Proteome change in Mycobacterium tuberculosis H37Rv after 2 hours of nitric oxide donor DETA/NO

Mycobacterium tuberculosis faces nitric oxide produced by host macrophages. H37Rv cultures in 7H9 broth were exposed to a sub-lethal dose of the nitric oxide donor DETA/NO for 2 hours and compared with untreated cultures harvested at the same time, using label-free LC-MS/MS of whole-cell lysates.

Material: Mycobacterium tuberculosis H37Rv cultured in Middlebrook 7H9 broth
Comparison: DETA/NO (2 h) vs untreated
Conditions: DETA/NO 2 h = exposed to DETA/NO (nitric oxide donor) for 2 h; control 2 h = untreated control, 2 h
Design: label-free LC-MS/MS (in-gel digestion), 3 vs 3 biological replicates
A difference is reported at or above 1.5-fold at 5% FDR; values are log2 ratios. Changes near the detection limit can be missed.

Of 2401 proteins compared, 5 were higher and none lower in “DETA/NO 2 h” than in “control 2 h”.

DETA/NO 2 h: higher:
Rv3054c (NADPH-dependent FMN reductase-like domain-containing protein) [P95105]: +5.1, 3/3 agree; Rv1687c (Probable conserved ATP-binding protein ABC transporter) [O33189]: +4.6, 3/3 agree; hsp (Heat shock protein Hsp (Heat-stress-induced ribosome-binding protein A)) [O53673]: +4.1, 3/3 agree; Rv0140 (Conserved protein) [P96817]: +2.6, 3/3 agree; esxB (ESAT-6-like protein EsxB) [P9WNK5]: +2.4, 3/3 agree.

The response at this early point is small. The proteins that rise include Rv3054c, a putative NADPH-dependent FMN reductase, and Rv1687c, the ATP-binding subunit of an ABC efflux transporter. Also higher are the ribosome-associated heat shock protein Hsp and the secreted ESX-1 substrate EsxB (CFP-10).